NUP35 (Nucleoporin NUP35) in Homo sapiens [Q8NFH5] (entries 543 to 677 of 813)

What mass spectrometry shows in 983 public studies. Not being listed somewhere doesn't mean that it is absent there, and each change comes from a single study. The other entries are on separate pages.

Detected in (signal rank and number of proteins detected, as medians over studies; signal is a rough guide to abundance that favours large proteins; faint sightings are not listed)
  hepatocytes [rank 3100 of 5200 (1 study)]
  endometrium [rank 2700 of 4000 (1 study)]
  MCF7 and T47D cells [rank 3800 of 7400 (1 study)]
  MDA-MB-231-LM2 cells [rank 3300 of 5600 (1 study)]
  HFFF2 cells (Homo sapiens with Human betaherpesvirus 5) [rank 3600 of 6800 (1 study)]
  OVSAHO cells [rank 3200 of 5000 (1 study)]
  colorectal cancer organoids [rank 3600 of 6300 (2 studies, 3200 to 3900)]
  TIG-3 cells [rank 3700 of 6700 (1 study)]
  cancer-associated fibroblasts [rank 3700 of 6700 (2 studies, 3300 to 4000)]
  cultured breast cell line [rank 3800 of 6900 (1 study)]
  exocrine pancreas parenchyma [rank 3500 of 5900 (1 study)]
  CaOV3 cells [rank 3200 of 5000 (1 study)]
  pericytes [rank 3700 of 6500 (1 study)]
  colon mucosa [rank 3200 of 4900 (1 study)]
  bronchoalveolar lavage fluid [rank 3100 of 4600 (1 study)]
  skin [rank 3400 of 5200 (1 study)]
  astrocytes (Homo sapiens with Human immunodeficiency virus 1 with Severe acute respiratory syndrome coronavirus 2) [rank 3500 of 5600 (1 study)]
  KGN cells [rank 3100 of 4600 (2 studies, 2800 to 3400)]
  left ventricle [rank 3800 of 6700 (2 studies, 3600 to 4000)]
  germinal vesicle oocytes [rank 3600 of 6000 (1 study)]
  high-grade glioma [rank 3200 of 4600 (1 study)]
  anterior lens capsule [rank 3500 of 5500 (1 study)]
  retinal pigment epithelium [rank 4000 of 7100 (1 study)]
  hepatic stellate cells [rank 3800 of 6400 (1 study)]
  enteroids [rank 3700 of 6300 (1 study)]
  NIH:OVCAR-3 cells [rank 3300 of 4900 (1 study)]
  THP-1 macrophages (Homo sapiens with Vaccinia virus) [rank 4000 of 7200 (1 study)]
  A549 cells (Homo sapiens with Simian adenovirus Y25 with Severe acute respiratory syndrome coronavirus 2) [rank 3800 of 6400 (1 study)]
  MEL202 R625G-DEG cells [rank 4300 of 7900 (1 study)]
  astrocytes (Homo sapiens with Severe acute respiratory syndrome coronavirus 2) [rank 3600 of 5600 (1 study)]
  esophagus [rank 3700 of 5800 (3 studies, 1800 to 3900)]
  liver [rank 3800 of 6100 (5 studies, 2500 to 4700)]
  LS1034 cells [rank 4300 of 7900 (1 study)]
  adrenal gland [rank 4100 of 6900 (2 studies)]
  intestinal organoid monolayers (Homo sapiens with microbial community) [rank 3900 of 6300 (1 study)]
  liver sinusoidal endothelial cells [rank 4100 of 6800 (1 study)]
  iPSC-derived astrocytes (Homo sapiens with JC polyomavirus) [rank 4400 of 7600 (1 study)]
  U1 cells (Homo sapiens with Human immunodeficiency virus 1) [rank 4100 of 6400 (1 study)]
  HFFF2 cells [rank 4200 of 6700 (1 study)]
  cultured adipocytes [rank 4000 of 6000 (1 study)]
  prefrontal cortex [rank 4800 of 8500 (1 study)]
  kidney [rank 4200 of 6400 (1 study)]
  differentiated neural progenitor cells [rank 4000 of 5900 (1 study)]
  OV81.2 cells [rank 4400 of 7200 (1 study)]
  kidney cortex [rank 4200 of 6200 (1 study)]
  patient-derived tumoroids [rank 4400 of 6600 (1 study)]
  hippocampal graft (Homo sapiens with Mus musculus) [rank 4800 of 7600 (1 study)]
  melanoma [rank 4700 of 7300 (3 studies, 2100 to 4800)]
  placenta barrier model [rank 4800 of 7000 (1 study)]
  mesangial cells [rank 4800 of 6800 (1 study)]
  thoracic aorta [rank 4700 of 6800 (1 study)]
  metastatic pancreatic ductal adenocarcinoma tumor [rank 4900 of 7000 (1 study)]
  WM239A cells [rank 5000 of 7100 (1 study)]
  OCI-Ly1 cells [rank 5300 of 7900 (1 study)]
  mammary xenograft tumor (Homo sapiens with Mus musculus) [rank 5700 of 8100 (1 study)]

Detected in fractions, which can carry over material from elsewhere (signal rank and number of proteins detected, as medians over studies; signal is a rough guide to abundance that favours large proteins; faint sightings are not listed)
  foreskin fibroblasts, nucleus [rank 420 of 4500 (1 study)]
  HEK293F cells, nucleus [rank 480 of 5100 (1 study)]
  coronary artery endothelial cells, nucleus [rank 270 of 1200 (1 study)]
  U2OS cells, chromatin [rank 600 of 4400 (2 studies, 420 to 780)]
  MDA-MB-231 cells, nucleus [rank 650 of 4600 (1 study)]
  HCT116 cells, nucleus [rank 520 of 2700 (1 study)]
  HEK293 cells, mitochondria [rank 830 of 6900 (3 studies, 720 to 1300)]
  iPSC-derived cardiac fibroblast matrix, decellularized extracellular matrix [rank 760 of 5700 (1 study)]
  HEK293 cells, chromatin [rank 720 of 4500 (1 study)]
  HEK293 cells, Sarkosyl-soluble fraction [rank 670 of 3300 (1 study)]
  U2OS cells, microtubule-enriched residue [rank 630 of 2800 (1 study)]
  HL-60 cells, nucleus [rank 540 of 1900 (1 study)]
  KBM-7 cells, chromatin [rank 750 of 3200 (1 study)]
  naive pluripotent stem cells, chromatin [rank 1000 of 5600 (1 study)]
  SHEP21N cells, membranes [rank 780 of 3200 (1 study)]
  glioblastoma cells, mitochondria-associated membranes [rank 1300 of 7500 (1 study)]
  HEK293T cells, REEP5-positive ER membrane vesicles [rank 940 of 3700 (1 study)]
  HEK293 cells, nucleoplasm [rank 930 of 3400 (1 study)]
  PC-3 cells, membranes [rank 1100 of 4600 (1 study)]
  IMR-5 cells, plasma membrane [rank 1100 of 4500 (1 study)]
  IMR-90 cells, insoluble fraction [rank 1700 of 7300 (1 study)]
  fibroblasts, nucleus (Homo sapiens with Murine respirovirus) [rank 1600 of 6600 (1 study)]
  fibroblasts, nucleus [rank 1700 of 6600 (1 study)]

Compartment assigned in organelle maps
  chromatin [THP-1 cells, CFBE41o- cells, A549 cells]
  nucleus [NCI-H1568 cells, NCI-H1975 cells, NCI-H727 cells, SGBS preadipocytes]

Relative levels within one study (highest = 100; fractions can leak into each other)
  bone cancer cell lines 100, autonomic ganglia cancer cell lines 89, endometrium cancer cell lines 78, upper aerodigestive tract cancer cell lines 78, down to thyroid cancer cells 39
  HL-60 cells 100, RS4;11 cells 84, NB4 cells 77, ML-2 cells 76, down to ME-1 cells 36
  induced pluripotent stem cells 100, HUVEC 44, iPSC-derived endothelial cells 42
  BLM cells 100, K562 cells 91, SK-MEL-2 cells 88, SK-MEL-147 cells 84, down to MCF7 cells 50
  Panc 10.05 cells 100, HPAC cells 50, PANC-1 cells 47, MIA PaCa-2 cells 44, down to SW1990 cells 32
  fractions of neural stem cells: nucleus 100, whole 37, cytosol 12
  fractions of HEK293T cells: REEP5-positive ER membrane vesicles 100, microsomes 47, whole 16

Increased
  triple-negative breast tumor vs matched adjacent non-tumor tissue — surgically resected breast tissue from patients with triple-negative breast cancer — 1.6-fold (n=9)
  colorectal cancer tumor vs adjacent normal tissue — colon tissue from colorectal cancer patients — 1.7-fold (n=45)
  MRPS31 knockout vs wild type — human HEK293 cells — 1.8-fold (n=4)
  ATPAF1, ATPAF2 and FMC1 triple knockout vs wild type — mitoplasts from human HEK293 cells — 1.7-fold (n=2)
  MLN4924 vs DMSO in complete medium — human HEK293T cells — 1.8-fold (n=4)
  narciclasine (24 h) vs DMSO — human HMC3 microglial cells — 1.7-fold (n=3)
  Torin2 (24 h) vs DMSO — human HMC3 microglial cells — 1.7-fold (n=3)
  MERS-CoV infection (24 h) vs mock — human Huh7 hepatoma cells — 1.4-fold (n=3)
  day 7 vs day 0 of differentiation — human imBMEP-A immortalized bone marrow erythroid progenitor cells — 2.1-fold (n=8)
  iPSC 201B7 vs parental dermal fibroblasts — human induced pluripotent stem cells 201B7 vs human dermal fibroblasts HDF1388 in culture — 2.2-fold (n=3)
  activation for 6 h vs unstimulated — human Jurkat T cells — 1.8-fold (n=3)
  radioresistant vs parental (radiosensitive) — human MDA-MB-231 triple-negative breast cancer cells — 1.5-fold (n=3)
  formalin-fixed paraffin-embedded vs fresh frozen preservation — WHO grade I meningioma tumour tissue from patients — 2-fold (n=8)
  acinar cell carcinoma vs normal — formalin-fixed paraffin-embedded pancreas tissue from people — 1.6-fold (n=9)
  pancreatoblastoma vs normal — formalin-fixed paraffin-embedded pancreas tissue from people — 1.8-fold (n=9)
  500 nM brequinar (7 days) vs DMSO — human PaTu-8902 pancreatic cancer cells — 1.3-fold (n=3)
  5 uM brequinar (7 days) vs DMSO — human PaTu-8902 pancreatic cancer cells — 1.4-fold (n=3)
  oxaliplatin vs untreated, both with OGT knockdown — human SW620 colorectal cancer cells — 2.1-fold (n=3)

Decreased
  osteogenic induction for 14 days vs growth medium (day 0), mock control cells — human ASC/TERT1 adipose-derived mesenchymal stem cells carrying an empty vector — 1.7-fold (n=3)
  osteogenic induction for 14 days vs growth medium (day 0), control shRNA cells — human ASC/TERT1 adipose-derived mesenchymal stem cells carrying a control shRNA vector — 1.8-fold (n=3)
  24 h after induction vs uninduced, both DMSO vehicle — chromatin fraction of human BLaER1 cells — 1.6-fold (n=3)
  day 43 vs day 0 of differentiation — human cerebral organoids derived from stem cells — 1.6-fold (n=4)
  day 70 vs day 0 of differentiation — human cerebral organoids derived from stem cells — 1.8-fold (n=4)
  day 120 vs day 0 of differentiation — human cerebral organoids derived from stem cells — 2-fold (n=4)
  cortical organoids (IDMA medium) vs undifferentiated iPSCs — 10-week cortical organoids differentiated from human induced pluripotent stem cells vs human induced pluripotent stem cells (UCLiOO017-A-1 line) — 5.2-fold (n=3)
  cortical organoids (BrainPhys medium) vs undifferentiated iPSCs — 10-week cortical organoids differentiated from human induced pluripotent stem cells vs human induced pluripotent stem cells (UCLiOO017-A-1 line) — 5.3-fold (n=3)
  YRDC knockdown vs control knockdown, both in high threonine medium — human GSC456 glioblastoma stem cells — 1.3-fold (n=4)
  NDUFB10 knockout vs wild type — human HEK293T cells — 2-fold (n=3)
  LYSET knockout vs wild type — lysosomes purified from human HEK293T cells — 2-fold (n=3)
  HNF4A DNA-binding domain deletion vs wild type, at day 16 — immature hepatocytes (day 16 of differentiation) derived from human embryonic stem cells — 1.8-fold (n=4)
  venetoclax-azacitidine resistant subline vs parental — human HL-60 acute myeloid leukemia cells — 2.3-fold (n=4)
  Zika virus infection vs mock, in empty-vector control cells — human Huh7.5 hepatoma cells transduced with lentivirus — 2.3-fold (n=4)
  induced hepatocytes vs iPSCs, both control — induced hepatocytes differentiated from human iPSCs in culture vs human induced pluripotent stem cells — 1.6-fold (n=5)
  Ngn2-induced neurons (18 days) vs hiPSCs — human hiPSC-derived Ngn2-induced neurons vs human hiPSCs — 3.3-fold (n=2)
  day 1 vs day 0 of neuronal differentiation — H9 human embryonic stem cells differentiating into induced neurons by NGN2 induction — 2-fold (n=2)
  day 2 vs day 0 of neuronal differentiation — H9 human embryonic stem cells differentiating into induced neurons by NGN2 induction — 2.3-fold (n=2)
  day 4 vs day 0 of neuronal differentiation — H9 human embryonic stem cells differentiating into induced neurons by NGN2 induction — 2.6-fold (n=2)
  day 6 vs day 0 of neuronal differentiation — H9 human embryonic stem cells differentiating into induced neurons by NGN2 induction — 3.1-fold (n=2); this study has 3 more such comparisons
  day 40 neurons vs undifferentiated iPSCs — human iPSC-derived NGN2-induced glial-free excitatory neurons (igNeurons) differentiated from iPSCs — 3.8-fold (n=3)
  day 7 of neuronal induction vs undifferentiated iPSCs — human iPSC-derived cells carrying doxycycline-inducible NGN2, cultured feeder-free — 1.7-fold (n=3)
  day 14 of neuronal induction vs undifferentiated iPSCs — human iPSC-derived cells carrying doxycycline-inducible NGN2, cultured feeder-free — 1.7-fold (n=3)
  day 60 vs day 5 of maturation, wild type — human iPSC-derived cardiomyocytes — 2.3-fold (n=3)
  iPSC-derived endothelial cells (day 21) vs undifferentiated iPSCs — human iPSC-derived endothelial cells vs human induced pluripotent stem cells — 2.3-fold (n=3)
  day 17 of differentiation vs day 0 — human induced pluripotent stem cells differentiated into keratinocytes in culture — 1.7-fold (n=5)
  day 10 of neuronal differentiation vs undifferentiated iPSCs — human KOLF2.1J iPSCs differentiated into neurons in culture — 1.8-fold (n=5)
  day 14 of neuronal differentiation vs undifferentiated iPSCs — human KOLF2.1J iPSCs differentiated into neurons in culture — 2.1-fold (n=5)
  day 21 of neuronal differentiation vs undifferentiated iPSCs — human KOLF2.1J iPSCs differentiated into neurons in culture — 2.3-fold (n=5)
  day 28 of neuronal differentiation vs undifferentiated iPSCs — human KOLF2.1J iPSCs differentiated into neurons in culture — 2.7-fold (n=5)